## Chloride channel protein (CLCN7), Chlorocebus sabaeus

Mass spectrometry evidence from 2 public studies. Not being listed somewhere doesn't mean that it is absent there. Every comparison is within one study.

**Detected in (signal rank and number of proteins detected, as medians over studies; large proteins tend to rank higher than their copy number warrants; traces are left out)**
- Vero E6 cells | no. 2000 of 4000 (1 study)
- COS-7 cells | no. 3700 of 7900 (1 study)
- Vero E6 cells (Chlorocebus sabaeus with Severe acute respiratory syndrome coronavirus 2) | no. 2700 of 4300 (1 study)